Title: Zea mays ZEAMMB73_Zm00001d010529, Putative mediator of RNA polymerase II transcription subunit 37c

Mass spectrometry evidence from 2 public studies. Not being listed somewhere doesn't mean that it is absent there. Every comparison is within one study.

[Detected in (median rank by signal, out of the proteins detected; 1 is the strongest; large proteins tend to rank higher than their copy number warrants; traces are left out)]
  embryo  no. 89 of 1700 (1 study)
  callus  no. 180 of 1400 (1 study)
  leaf  no. 730 of 1700 (1 study)

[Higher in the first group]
  water stress vs well-watered, in leaves of drought-tolerant popcorn inbred line L71 (Zea mays var. everta): 2x (n=3)

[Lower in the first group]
  callus induced from mature embryo (one month) vs mature embryo, in callus induced in culture from mature zygotic embryos of maize Tuxpeño VS-535 vs mature zygotic embryos of maize Tuxpeño VS-535: 1.5x (n=3)